== KRT85 (Keratin, type II cuticular Hb5) in Homo sapiens ==

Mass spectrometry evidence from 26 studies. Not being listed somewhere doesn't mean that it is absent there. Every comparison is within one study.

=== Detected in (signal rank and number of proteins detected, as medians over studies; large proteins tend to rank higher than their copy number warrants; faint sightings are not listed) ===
- hair shaft | rank 1 of 440 (3 studies, 1 to 4)
- hair | rank 6 of 340 (2 studies, 3 to 8)
- thyroid | rank 53 of 2200 (1 study)
- anus | rank 58 of 2600 (1 study)
- ovary | rank 64 of 2300 (1 study)
- occipital cortex | rank 98 of 3800 (1 study)
- parietal cortex | rank 120 of 3700 (1 study)
- adrenal gland | rank 120 of 3600 (1 study)
- temporal lobe | rank 130 of 3800 (1 study)
- placenta | rank 120 of 2500 (1 study)
- seminal vesicle | rank 120 of 1800 (1 study)
- endometrium | rank 170 of 4000 (1 study)
- appendix | rank 150 of 2000 (1 study)
- saliva (microbial community with Homo sapiens) | rank 230 of 1400 (1 study)
- epidermal keratinocytes | rank 400 of 3400 (2 studies, 110 to 690)
- skin | rank 530 of 2900 (7 studies, 6 to 1700)
- tonsil | rank 620 of 3600 (2 studies, 80 to 1200)
- ocular surface | rank 540 of 1600 (1 study)
- melanoma | rank 1700 of 6100 (2 studies, 1000 to 2300)
- oral squamous cell carcinoma | rank 2100 of 4600 (1 study)
- skin tumor | rank 3400 of 6500 (1 study)

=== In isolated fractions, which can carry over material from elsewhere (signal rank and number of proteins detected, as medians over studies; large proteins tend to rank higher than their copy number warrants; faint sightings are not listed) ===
- skin, amyloid fibril extract | rank 120 of 1900 (1 study)
- keratinocytes, culture medium | rank 310 of 1200 (1 study)

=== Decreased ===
- human induced pluripotent stem cells differentiated into keratinocytes in culture | passage 0 vs day 17 of differentiation | 2.9-fold (n=5)

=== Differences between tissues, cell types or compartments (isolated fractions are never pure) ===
- Homo sapiens | cultured fibroblasts vs cultured keratinocytes | quantified only in keratinocytes (n=5)